# Kif13b – Kinesin family member 13B, Rattus norvegicus [A0A0G2K8Z9]

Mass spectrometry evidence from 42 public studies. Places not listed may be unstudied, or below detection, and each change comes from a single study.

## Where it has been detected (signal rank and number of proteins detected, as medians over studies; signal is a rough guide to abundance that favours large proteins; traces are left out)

- neurointermediate lobe of pituitary  #480 of 7400 (2 studies, 420 to 540)
- prostate  #520 of 3900 (1 study)
- trigeminal ganglion  #1200 of 4800 (1 study)
- lung  #1600 of 7600 (2 studies, 1300 to 1900)
- Sertoli cells  #1300 of 4400 (1 study)
- cerebellar white matter  #1400 of 4900 (1 study)
- R28 cells  #1500 of 4200 (1 study)
- cultured neuronal cells  #1800 of 6300 (1 study)
- spermatocytes  #1500 of 4300 (1 study)
- kidney  #2100 of 7300 (3 studies, 2000 to 2900)
- spermatids  #1600 of 4200 (1 study)
- submandibular gland  #1700 of 4700 (1 study)
- heart primordium  #2200 of 7200 (1 study)
- cerebellum molecular layer  #1900 of 5100 (1 study)
- INS-1 cells  #1900 of 5000 (1 study)
- liver  #1700 of 3700 (7 studies, 240 to 2200)
- INS-1E cells  #2700 of 10000 (1 study)
- skeletal muscle  #1600 of 3400 (1 study)
- primitive heart tube  #2400 of 7100 (1 study)
- nucleus accumbens  #2200 of 4600 (1 study)
- NR8383 cells  #2500 of 6000 (1 study)
- cardiomyocyte-neuron co-culture  #1700 of 2500 (1 study)
- glomerulus  #2700 of 6200 (1 study)
- cardiac fibroblasts  #1800 of 2800 (1 study)
- testis  #2700 of 5600 (1 study)
- oligodendrocyte precursor cells  #2100 of 3400 (1 study)
- astrocytes  #2300 of 3700 (1 study)
- left atrium  #2900 of 5600 (1 study)
- right atrium  #3000 of 5700 (1 study)
- bone marrow mesenchymal stromal cells  #3300 of 7300 (1 study)
- kidney tubules  #3100 of 5900 (1 study)
- cardiomyocytes  #2700 of 4200 (2 studies, 2000 to 3400)
- spinal cord  #3400 of 6700 (2 studies, 3300 to 3600)
- medial prefrontal cortex  #2900 of 4500 (1 study)
- right ventricle  #3200 of 5300 (1 study)
- hippocampus  #3800 of 6800 (4 studies, 3100 to 4600)
- frontal cortex  #3800 of 6700 (1 study)
- left ventricle  #3500 of 5400 (1 study)
- heart  #4600 of 6700 (1 study)

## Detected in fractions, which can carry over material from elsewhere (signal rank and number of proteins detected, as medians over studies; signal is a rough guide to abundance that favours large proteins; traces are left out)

- INS-1E cells, cytoplasm  #1500 of 6800 (1 study)
- L6 myoblasts, membranes  #1800 of 6200 (1 study)

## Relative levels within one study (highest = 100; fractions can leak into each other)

- left atrium 100, right atrium 91, right ventricle 72, left ventricle 47
- skeletal muscle 100, lung 67, testis 45, kidney 40
- fractions of INS-1E cells: cytoplasm 100, whole 41, nucleus 10, membranes 10

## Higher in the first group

- doxorubicin vs saline, in hearts of young Sprague-Dawley rats, males and females pooled: 2.3x (n=6)

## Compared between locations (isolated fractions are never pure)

- cytoplasm vs total lysate, in Rattus norvegicus INS-1E cells: 1.8x higher (n=3)
- membrane fraction vs total lysate, in Rattus norvegicus INS-1E cells: 5.1x lower (n=3)
- nucleus vs total lysate, in Rattus norvegicus INS-1E cells: 4.2x lower (n=3)
- left atrium vs left ventricle, in heart tissue of rats: 2x higher (n=3)
- lung vs kidney, in Rattus norvegicus: 1.6x higher (n=4)
- leg muscle vs kidney, in Rattus norvegicus: 2.5x higher (n=4)

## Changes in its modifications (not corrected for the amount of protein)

- S1384 phosphorylation (Q70AM4): hyperosmotic stress vs untreated, in differentiated rat L6 myotubes: 1.5x lower (n=3)
- S1391 phosphorylation (Q70AM4): hyperosmotic stress vs untreated, in differentiated rat L6 myotubes: 6.5x lower (n=3)